Proteins of gradient-purified human cytomegalovirus (strain Merlin) virions grown in human fibroblasts [1-258 of 1810]

Cell-free particles of human cytomegalovirus strain Merlin, a clinical strain whose genome was repaired to match the original patient material, were harvested from infected human foreskin fibroblasts. Infectious virions were separated from dense bodies and non-infectious particles on glycerol-tartrate gradients before analysis. The material pools several Merlin variants, including ones lacking the RL13 gene, the UL128-UL131A locus that encodes part of the pentameric entry complex, or the NK-cell immune-evasin UL141. UL141 was previously known only as an intracellular NK-cell evasin. The study found it to be a virion component that also controls which entry glycoproteins reach the virion and the cell surface, and so helps protect against antibodies. A herpesvirus virion consists of a DNA-filled capsid surrounded by a protein tegument layer and a host-derived lipid envelope carrying viral glycoproteins.

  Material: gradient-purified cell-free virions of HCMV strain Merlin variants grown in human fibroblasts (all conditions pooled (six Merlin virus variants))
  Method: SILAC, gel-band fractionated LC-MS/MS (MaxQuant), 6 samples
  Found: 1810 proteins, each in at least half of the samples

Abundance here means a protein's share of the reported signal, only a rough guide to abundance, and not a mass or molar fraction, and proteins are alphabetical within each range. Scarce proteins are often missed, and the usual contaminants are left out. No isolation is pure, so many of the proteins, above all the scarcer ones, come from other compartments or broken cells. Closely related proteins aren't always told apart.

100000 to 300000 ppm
MCP (Major capsid protein): annotated in: virion and host nucleus; UL83 (65 kDa phosphoprotein): annotated in: virion tegument and host nucleus.

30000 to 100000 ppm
ACTB (Actin, cytoplasmic 1) from Homo sapiens: annotated in: cytoplasm and cytoskeleton; UL32 (Tegument protein pp150) from Human cytomegalovirus: annotated in: virion tegument and host cytoplasm; UL82 (Protein pp71) from Human cytomegalovirus: annotated in: virion tegument and host nucleus.

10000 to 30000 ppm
FN1 (Fibronectin) from Homo sapiens: annotated in: secreted and extracellular space; gB (Envelope glycoprotein B): annotated in: virion membrane and host cell membrane; gM (Envelope glycoprotein M): annotated in: virion membrane and host Golgi apparatus; RIR1 (Ribonucleoside-diphosphate reductase large subunit-like protein): annotated in: virion and host cytoplasm; TRX2 (Triplex capsid protein 2): annotated in: virion and host nucleus; UL25 (Phosphoprotein 85): annotated in: virion tegument and host cytoplasm; UL48 (Large tegument protein deneddylase): annotated in: virion tegument and host cytoplasm.

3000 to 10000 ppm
ANXA2/ANXA2P2 (Annexin A2) from Homo sapiens: annotated in: secreted and extracellular space; CLTC (Clathrin heavy chain 1) from Homo sapiens: annotated in: cytoplasmic vesicle membrane and membrane; EEF1A1/EEF1A1P5 (Elongation factor 1-alpha 1) from Homo sapiens: annotated in: cytoplasm and nucleus; FLNA (Filamin-A) from Homo sapiens: annotated in: cytoplasm and cell cortex; GAPDH (Glyceraldehyde-3-phosphate dehydrogenase) from Homo sapiens: annotated in: cytoplasm and cytosol; HSP90AA1 (Heat shock protein HSP 90-alpha) from Homo sapiens: annotated in: nucleus and cytoplasm; HSPA8 (Heat shock cognate 71 kDa protein) from Homo sapiens: annotated in: cytoplasm and melanosome; IRS1 (Protein IRS1) from Human cytomegalovirus: annotated in: virion and host cytoplasm; MYH9 (Myosin-9) from Homo sapiens: annotated in: cytoplasm and cytoskeleton.
PKM (Pyruvate kinase PKM) from Homo sapiens: annotated in: cytoplasm and nucleus; TRX1 (Triplex capsid protein 1) from Human cytomegalovirus: annotated in: virion and host nucleus; TUBA1B (Tubulin alpha-1B chain) from Homo sapiens: annotated in: cytoplasm and cytoskeleton; TUBB4B/TUBB4A (Tubulin beta-4B chain) from Homo sapiens: annotated in: cytoplasm and cytoskeleton; UL35 (Tegument protein UL35) from Human cytomegalovirus: annotated in: virion tegument and host nucleus; UL44 (DNA polymerase processivity factor) from Human cytomegalovirus: annotated in: virion and host nucleus; UL47 (Inner tegument protein) from Human cytomegalovirus: annotated in: virion tegument and host cytoplasm; UL94 (Cytoplasmic envelopment protein 2) from Human cytomegalovirus: annotated in: virion tegument and host cytoplasm.

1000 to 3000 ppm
ANPEP (Aminopeptidase N) from Homo sapiens: annotated in: cell membrane; ANXA1 (Annexin A1) from Homo sapiens: annotated in: nucleus and cytoplasm; ATP1A1 (Sodium/potassium-transporting ATPase subunit alpha-1) from Homo sapiens: annotated in: cell membrane and basolateral cell membrane; CKAP4 (Cytoskeleton-associated protein 4) from Homo sapiens: annotated in: endoplasmic reticulum and cell membrane; COL6A3 (Collagen alpha-3(VI) chain) from Homo sapiens: annotated in: secreted and extracellular space; CVC2 (Capsid vertex component 2) from Human cytomegalovirus: annotated in: virion and host nucleus; DYNC1H1 (Cytoplasmic dynein 1 heavy chain 1) from Homo sapiens: annotated in: cytoplasm and cytoskeleton; EEF2 (Elongation factor 2) from Homo sapiens: annotated in: cytoplasm and nucleus; ENO1 (Alpha-enolase) from Homo sapiens: annotated in: cytoplasm and cell membrane; gH (Envelope glycoprotein H) from Human cytomegalovirus: annotated in: virion membrane and host cell membrane; H4C1 (Histone H4) from Homo sapiens: annotated in: nucleus and chromosome; HSP90AB1 (Heat shock protein HSP 90-beta) from Homo sapiens: annotated in: cytoplasm and melanosome; HSP90B1 (Endoplasmin) from Homo sapiens: annotated in: endoplasmic reticulum and sarcoplasmic reticulum lumen; HSPA5 (Endoplasmic reticulum chaperone BiP) from Homo sapiens: annotated in: endoplasmic reticulum and melanosome; MFGE8 (Lactadherin) from Homo sapiens: annotated in: membrane and secreted; MYOF (Myoferlin) from Homo sapiens: annotated in: cell membrane and nucleus; P4HB (Protein disulfide-isomerase) from Homo sapiens: annotated in: endoplasmic reticulum and melanosome; PDIA3 (Protein disulfide-isomerase A3) from Homo sapiens: annotated in: endoplasmic reticulum and melanosome; PLEC (Plectin) from Homo sapiens: annotated in: cytoplasm and cytoskeleton; PPIA (Peptidyl-prolyl cis-trans isomerase A) from Homo sapiens: annotated in: cytoplasm and secreted; RPSA (Small ribosomal subunit protein uS2) from Homo sapiens: annotated in: cell membrane and cytoplasm; SERPINH1 (Serpin H1) from Homo sapiens: annotated in: endoplasmic reticulum; SLC25A6 (ADP/ATP translocase 3) from Homo sapiens: annotated in: mitochondrion and membrane; TGM2 (Protein-glutamine gamma-glutamyltransferase 2) from Homo sapiens: annotated in: cytoplasm and cytosol.
TUBB (Tubulin beta chain) from Homo sapiens: annotated in: cytoplasm and cytoskeleton; UL132 (Envelope glycoprotein UL132) from Human cytomegalovirus: annotated in: virion membrane; UL141 (Protein UL141) from Human cytomegalovirus: annotated in: host endoplasmic reticulum membrane; UL24 (Tegument protein UL24) from Human cytomegalovirus: annotated in: virion tegument; UL26 (Tegument protein UL26) from Human cytomegalovirus: annotated in: virion tegument and host nucleus; UL88 (Protein UL88) from Human cytomegalovirus: annotated in: virion and virion tegument; UL97 (Serine/threonine protein kinase UL97) from Human cytomegalovirus: annotated in: virion; UL99 (Cytoplasmic envelopment protein 3) from Human cytomegalovirus: annotated in: virion tegument and virion membrane; US27 (Envelope glycoprotein US27) from Human cytomegalovirus: annotated in: virion and host cell membrane; VIM (Vimentin) from Homo sapiens: annotated in: cytoplasm and cytoskeleton; YWHAE (14-3-3 protein epsilon) from Homo sapiens: annotated in: nucleus and cytoplasm.

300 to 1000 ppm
ACLY (ATP-citrate synthase): annotated in: cytoplasm and cytosol; ACTN1 (Alpha-actinin-1): annotated in: cytoplasm and cytoskeleton; ACTN4 (Alpha-actinin-4): annotated in: nucleus and cytoplasm; ALDOA (Fructose-bisphosphate aldolase A): annotated in: cytoplasm and myofibril; ANXA5 (Annexin A5); ANXA6 (Annexin A6): annotated in: cytoplasm and melanosome; ARF3/ARF1 (ADP-ribosylation factor 3): annotated in: Golgi and cytoplasm; ARF4 (ADP-ribosylation factor 4): annotated in: Golgi and membrane; ATP2A2 (Sarcoplasmic/endoplasmic reticulum calcium ATPase 2): annotated in: endoplasmic reticulum and sarcoplasmic reticulum membrane; ATP5F1A (ATP synthase F(1) complex subunit alpha, mitochondrial): annotated in: mitochondrion and cell membrane; ATP5F1B (ATP synthase F(1) complex subunit beta, mitochondrial): annotated in: mitochondrion; BICD2 (Protein bicaudal D homolog 2): annotated in: Golgi and cytoplasm; CALR (Calreticulin): annotated in: endoplasmic reticulum and cytoplasm; CANX (Calnexin): annotated in: endoplasmic reticulum and mitochondrion; CAP1 (Adenylyl cyclase-associated protein 1): annotated in: cell membrane; CCT2 (T-complex protein 1 subunit beta): annotated in: cytoplasm; CCT3 (T-complex protein 1 subunit gamma): annotated in: cytoplasm; CCT4 (T-complex protein 1 subunit delta): annotated in: cytoplasm and melanosome; CCT6A (T-complex protein 1 subunit zeta): annotated in: cytoplasm; CCT7 (T-complex protein 1 subunit eta): annotated in: cytoplasm; CCT8 (T-complex protein 1 subunit theta): annotated in: cytoplasm and cytoskeleton.
CFL1 (Cofilin-1): annotated in: nucleus and cytoplasm; CLIC1 (Chloride intracellular channel protein 1): annotated in: nucleus and cytoplasm; COPA (Coatomer subunit alpha): annotated in: cytoplasm and Golgi; CSNK2A1/CSNK2A3 (Casein kinase II subunit alpha): annotated in: nucleus; CVC1 (Capsid vertex component 1) from Human cytomegalovirus: annotated in: virion and host nucleus; DBP (Major DNA-binding protein) from Human cytomegalovirus: annotated in: host nucleus; DDX3X (ATP-dependent RNA helicase DDX3X): annotated in: cell membrane and nucleus; EEF1G (Elongation factor 1-gamma); EIF4A1 (Eukaryotic initiation factor 4A-I): annotated in: cytoplasm and perinuclear region; FASN (Fatty acid synthase): annotated in: cytoplasm and melanosome; FSCN1 (Fascin): annotated in: cytoplasm and cytosol; GANAB (Neutral alpha-glucosidase AB): annotated in: endoplasmic reticulum and Golgi; gL (Envelope glycoprotein L) from Human cytomegalovirus: annotated in: virion membrane and host cell membrane; GSN (Gelsolin): annotated in: cytoplasm and cytoskeleton; H2AC6/H2AC25/H2AC4 (Histone H2A type 1-C): annotated in: nucleus and chromosome; H2BC3/H2BC21/H2BC17/… (Histone H2B type 1-B): annotated in: nucleus and chromosome; HSPA9 (Stress-70 protein, mitochondrial): annotated in: mitochondrion and nucleus; HSPB1 (Heat shock protein beta-1): annotated in: cytoplasm and nucleus; HSPD1 (60 kDa heat shock protein, mitochondrial): annotated in: mitochondrion; HSPH1 (Heat shock protein 105 kDa): annotated in: cytoplasm; HYOU1 (Hypoxia up-regulated protein 1): annotated in: endoplasmic reticulum.
IQGAP1 (Ras GTPase-activating-like protein IQGAP1): annotated in: cell membrane and nucleus; KPNB1 (Importin subunit beta-1): annotated in: cytoplasm and nucleus; LDHA (L-lactate dehydrogenase A chain): annotated in: cytoplasm; LGALS1 (Galectin-1): annotated in: secreted and extracellular space; MSN (Moesin): annotated in: cell membrane and cytoplasm; MVP (Major vault protein): annotated in: cytoplasm and nucleus; MYL6 (Myosin light polypeptide 6); MYO1C (Unconventional myosin-Ic): annotated in: cytoplasm and nucleus; PABPC1/PABPC3 (Polyadenylate-binding protein 1): annotated in: cytoplasm and stress granule; PCBP1 (Poly(rC)-binding protein 1): annotated in: nucleus and cytoplasm; PCBP2 (Poly(rC)-binding protein 2): annotated in: nucleus and cytoplasm; PDIA4 (Protein disulfide-isomerase A4): annotated in: endoplasmic reticulum and melanosome; PDIA6 (Protein disulfide-isomerase A6): annotated in: endoplasmic reticulum and cell membrane; PFN1 (Profilin-1): annotated in: cytoplasm and cytoskeleton; PGK1 (Phosphoglycerate kinase 1): annotated in: cytoplasm and cytosol; PHGDH (D-3-phosphoglycerate dehydrogenase); PPIB (Peptidyl-prolyl cis-trans isomerase B): annotated in: virion and endoplasmic reticulum; PPP1CA (Serine/threonine-protein phosphatase PP1-alpha catalytic subunit): annotated in: cytoplasm and nucleus; PPP2R1A (Serine/threonine-protein phosphatase 2A 65 kDa regulatory subunit A alpha isoform): annotated in: cytoplasm and nucleus; PRDX1 (Peroxiredoxin-1): annotated in: cytoplasm and melanosome; RAB11B (Ras-related protein Rab-11B): annotated in: recycling endosome membrane and cytoplasmic vesicle.
RAB1B/RAB1C (Ras-related protein Rab-1B): annotated in: cytoplasm and membrane; RAB5C (Ras-related protein Rab-5C): annotated in: cell membrane and early endosome membrane; RAB6B (Ras-related protein Rab-6B): annotated in: Golgi and endoplasmic reticulum; RAB7A (Ras-related protein Rab-7a): annotated in: cytoplasmic vesicle and phagosome membrane; RACK1 (Small ribosomal subunit protein RACK1): annotated in: cell membrane and cytoplasm; RAN (GTP-binding nuclear protein Ran): annotated in: nucleus and cytoplasm; RL10 (Protein IRL10) from Human cytomegalovirus: annotated in: virion membrane; RL12 (Uncharacterized protein RL12) from Human cytomegalovirus: annotated in: virion membrane; RPL18 (Large ribosomal subunit protein eL18): annotated in: cytoplasm and cytosol; RPL3 (Large ribosomal subunit protein uL3): annotated in: nucleus and nucleolus; RPL4 (Large ribosomal subunit protein uL4): annotated in: cytoplasm; RPL7 (Large ribosomal subunit protein uL30): annotated in: cytoplasm; RPL7A (Large ribosomal subunit protein eL8): annotated in: cytoplasm; RPN1 (Dolichyl-diphosphooligosaccharide--protein glycosyltransferase subunit 1): annotated in: endoplasmic reticulum and melanosome; RPN2 (Dolichyl-diphosphooligosaccharide--protein glycosyltransferase subunit 2): annotated in: endoplasmic reticulum; RPS11 (Small ribosomal subunit protein uS17): annotated in: cytoplasm and nucleus; RPS16 (Small ribosomal subunit protein uS9): annotated in: cytoplasm and nucleus; RPS18 (Small ribosomal subunit protein uS13): annotated in: cytoplasm; RPS2 (Small ribosomal subunit protein uS5): annotated in: cytoplasm and nucleus; RPS27A/UBC/UBB/… (Ubiquitin-ribosomal protein eS31 fusion protein): annotated in: cytoplasm and nucleus; RPS3 (Small ribosomal subunit protein uS3): annotated in: cytoplasm and nucleus.
RPS3A (Small ribosomal subunit protein eS1): annotated in: cytoplasm and nucleus; RPS4X/RPS4Y2 (Small ribosomal subunit protein eS4, X isoform): annotated in: cytoplasm and nucleus; RPS8 (Small ribosomal subunit protein eS8): annotated in: cytoplasm and membrane; RTN4 (Reticulon-4): annotated in: endoplasmic reticulum and cell membrane; SCP (Small capsomere-interacting protein) from Human cytomegalovirus: annotated in: virion and host nucleus; SLC25A3 (Solute carrier family 25 member 3): annotated in: mitochondrion; SLC3A2 (Amino acid transporter heavy chain SLC3A2): annotated in: apical cell membrane and cell membrane; SND1 (Staphylococcal nuclease domain-containing protein 1): annotated in: cytoplasm and nucleus; TCP1 (T-complex protein 1 subunit alpha): annotated in: cytoplasm and cytosol; TLN1 (Talin-1): annotated in: cell projection and ruffle membrane; TPI1 (Triosephosphate isomerase): annotated in: cytoplasm; TRS1 (Protein TRS1) from Human cytomegalovirus: annotated in: virion and host cytoplasm; UBA1 (Ubiquitin-like modifier-activating enzyme 1): annotated in: cytoplasm and mitochondrion; UL104 (Portal protein) from Human cytomegalovirus: annotated in: virion and host nucleus; UL119/UL118 (Viral Fc-gamma receptor-like protein UL119) from Human cytomegalovirus: annotated in: virion membrane; UL148 (Membrane protein UL148) from Human cytomegalovirus: annotated in: host endoplasmic reticulum membrane; UL33 (G-protein coupled receptor homolog UL33) from Human cytomegalovirus: annotated in: virion and host cell membrane; UL43 (Tegument protein UL43) from Human cytomegalovirus: annotated in: virion tegument; UL69 (mRNA export factor ICP27 homolog) from Human cytomegalovirus: annotated in: virion tegument and virion; UL71 (Tegument protein UL51 homolog) from Human cytomegalovirus: annotated in: virion tegument and host cytoplasm; UL80 (Capsid scaffolding protein) from Human cytomegalovirus: annotated in: host cytoplasm and host nucleus.
UL84 (Protein UL84) from Human cytomegalovirus: annotated in: host nucleus and host cytoplasm; US22 (Tegument protein US22) from Human cytomegalovirus: annotated in: virion tegument; VCL (Vinculin): annotated in: cell membrane and cell junction; VCP (Transitional endoplasmic reticulum ATPase): annotated in: cytoplasm and cytosol; VDAC1 (Non-selective voltage-gated ion channel VDAC1): annotated in: mitochondrion and cell membrane; WDR1 (WD repeat-containing protein 1): annotated in: cytoplasm and cytoskeleton; YWHAG (14-3-3 protein gamma): annotated in: cytoplasm and cytosol; YWHAQ (14-3-3 protein theta): annotated in: cytoplasm; YWHAZ (14-3-3 protein zeta/delta): annotated in: cytoplasm and melanosome.

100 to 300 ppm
ACTR1A (Alpha-centractin): annotated in: cytoplasm and cytoskeleton; ACTR3 (Actin-related protein 3): annotated in: cytoplasm and cytoskeleton; AP2B1 (AP-2 complex subunit beta): annotated in: cell membrane and membrane; ATP2B4 (Plasma membrane calcium-transporting ATPase 4): annotated in: cell membrane and cell projection; CCT5 (T-complex protein 1 subunit epsilon): annotated in: cytoplasm and cytoskeleton; CLIC4 (Chloride intracellular channel protein 4): annotated in: cytoplasm and cytoskeleton; COL6A1 (Collagen alpha-1(VI) chain): annotated in: secreted and extracellular space; CYB5R3 (NADH-cytochrome b5 reductase 3): annotated in: endoplasmic reticulum and mitochondrion.
DARS1 (Aspartate--tRNA ligase, cytoplasmic): annotated in: cytoplasm and cytosol; DDOST (Dolichyl-diphosphooligosaccharide--protein glycosyltransferase 48 kDa subunit): annotated in: endoplasmic reticulum; DNAJA1 (DnaJ homolog subfamily A member 1): annotated in: membrane and cytoplasm; DPYSL2 (Dihydropyrimidinase-related protein 2): annotated in: cytoplasm and cytosol; DSTN (Destrin); EHD1 (EH domain-containing protein 1): annotated in: recycling endosome membrane and early endosome membrane; G6PD (Glucose-6-phosphate 1-dehydrogenase): annotated in: cytoplasm and cytosol; GARS1 (Glycine--tRNA ligase): annotated in: cytoplasm and cell projection.
GFPT1 (Glutamine--fructose-6-phosphate aminotransferase [isomerizing] 1); GNAI2 (Guanine nucleotide-binding protein G(i) subunit alpha-2): annotated in: cytoplasm and cytoskeleton; GSTP1 (Glutathione S-transferase P): annotated in: cytoplasm and mitochondrion; H3-3A/H3C1/H3-4/… (Histone H3.3): annotated in: nucleus and chromosome; HNRNPK (Heterogeneous nuclear ribonucleoprotein K): annotated in: cytoplasm and nucleus; HSD17B4 (Peroxisomal multifunctional enzyme type 2): annotated in: peroxisome; HSPG2 (Basement membrane-specific heparan sulfate proteoglycan core protein): annotated in: secreted and extracellular space; ITGB1 (Integrin beta-1): annotated in: cell membrane and cell projection.
KIF5B (Kinesin-1 heavy chain): annotated in: cytoplasm and cytoskeleton; KPNA2 (Importin subunit alpha-1): annotated in: cytoplasm and nucleus; LDHB (L-lactate dehydrogenase B chain): annotated in: cytoplasm and mitochondrion; LMNA (Prelamin-A/C): annotated in: nucleus and nucleoplasm; MDH2 (Malate dehydrogenase, mitochondrial): annotated in: mitochondrion; MYH10 (Myosin-10): annotated in: cell projection and lamellipodium; PDCD6IP (Programmed cell death 6-interacting protein): annotated in: cytoplasm and cytosol; PGD (6-phosphogluconate dehydrogenase, decarboxylating): annotated in: cytoplasm.
PHB1 (Prohibitin 1): annotated in: mitochondrion and nucleus; PHB2 (Prohibitin-2): annotated in: mitochondrion and cytoplasm; PIK3C2A (Phosphatidylinositol 4-phosphate 3-kinase C2 domain-containing subunit alpha): annotated in: cell membrane and cytoplasmic vesicle; PLP2 (Proteolipid protein 2): annotated in: membrane; PRDX6 (Peroxiredoxin-6): annotated in: cytoplasm and lysosome; PRKCSH (Glucosidase 2 subunit beta): annotated in: endoplasmic reticulum; PSMD2 (26S proteasome non-ATPase regulatory subunit 2); PSMD3 (26S proteasome non-ATPase regulatory subunit 3).
RAB14 (Ras-related protein Rab-14): annotated in: recycling endosome and early endosome membrane; RAB2A (Ras-related protein Rab-2A): annotated in: endoplasmic reticulum and melanosome; RHOC (Rho-related GTP-binding protein RhoC): annotated in: cell membrane and cleavage furrow; RPL11 (Large ribosomal subunit protein uL5): annotated in: nucleus and nucleolus; RPL13 (Large ribosomal subunit protein eL13): annotated in: cytoplasm; RPL13A/RPL13AP3 (Large ribosomal subunit protein uL13): annotated in: cytoplasm; RPL14 (Large ribosomal subunit protein eL14): annotated in: cytoplasm; RPL15 (Large ribosomal subunit protein eL15): annotated in: cytoplasm.
RPL30 (Large ribosomal subunit protein eL30): annotated in: cytoplasm; RPL5 (Large ribosomal subunit protein uL18): annotated in: cytoplasm and nucleus; RPLP0/RPLP0P6 (Large ribosomal subunit protein uL10): annotated in: nucleus and cytoplasm; RPS13 (Small ribosomal subunit protein uS15): annotated in: cytoplasm and nucleus; RPS6 (Small ribosomal subunit protein eS6): annotated in: cytoplasm and nucleus; RPS9 (Small ribosomal subunit protein uS4): annotated in: cytoplasm and nucleus; S100A11 (Protein S100-A11): annotated in: cytoplasm and nucleus; SEC61A1 (Protein transport protein Sec61 subunit alpha isoform 1): annotated in: endoplasmic reticulum.
SEPTIN2 (Septin-2): annotated in: cytoplasm and cytoskeleton; SLC16A3 (Monocarboxylate transporter 4): annotated in: cell membrane and basolateral cell membrane; STOM (Stomatin): annotated in: cell membrane and cytoplasm; STT3A (Dolichyl-diphosphooligosaccharide--protein glycosyltransferase subunit STT3A): annotated in: endoplasmic reticulum; STX12 (Syntaxin-12): annotated in: endosome membrane and Golgi; TAGLN2 (Transgelin-2); TFRC (Transferrin receptor protein 1): annotated in: cell membrane and melanosome; THBS1 (Thrombospondin-1): annotated in: secreted and cell surface.
TRIP6 (Thyroid receptor-interacting protein 6): annotated in: cytoplasm and cytoskeleton; TUBA1A/TUBA3E (Tubulin alpha-1A chain): annotated in: cytoplasm and cytoskeleton; UCHL1 (Ubiquitin carboxyl-terminal hydrolase isozyme L1): annotated in: cytoplasm and endoplasmic reticulum; UGGT1 (UDP-glucose:glycoprotein glucosyltransferase 1): annotated in: endoplasmic reticulum; UL103 (Cytoplasmic envelopment protein 1) from Human cytomegalovirus: annotated in: virion and virion tegument; UL116 (Uncharacterized protein UL116) from Human cytomegalovirus; UL122 (Viral transcription factor IE2) from Human cytomegalovirus: annotated in: host nucleus; UL52 (Packaging protein UL32 homolog) from Human cytomegalovirus: annotated in: host cytoplasm and host nucleus.
UL74 (Envelope glycoprotein O) from Human cytomegalovirus: annotated in: virion membrane; UL98 (Alkaline nuclease) from Human cytomegalovirus: annotated in: host nucleus and host cytoplasm; VAMP3 (Vesicle-associated membrane protein 3): annotated in: early endosome membrane and recycling endosome membrane; VAT1 (Synaptic vesicle membrane protein VAT-1 homolog): annotated in: cytoplasm and mitochondrion; VDAC2 (Non-selective voltage-gated ion channel VDAC2): annotated in: mitochondrion and membrane; VPS35 (Vacuolar protein sorting-associated protein 35): annotated in: cytoplasm and membrane; YWHAB (14-3-3 protein beta/alpha): annotated in: cytoplasm and melanosome; YWHAH (14-3-3 protein eta).

Values are percentage shares of total intensity, not absolute amounts. The tegument phosphoproteins pp65 (UL83), pp150 (UL32) and pp71 (UL82) sit near the top together with the major capsid protein, and envelope glycoproteins gB and gM are also prominent, which matches the known architecture of the cytomegalovirus particle. UL141, a glycoprotein long known to act inside infected cells to block NK-cell ligands, is also detected in the virion material. Host proteins such as actin, fibronectin, annexin A2, tubulins and heat-shock proteins are abundant; some are known to be packaged into virions, but part may come from co-purifying extracellular vesicles or debris from the fibroblast culture.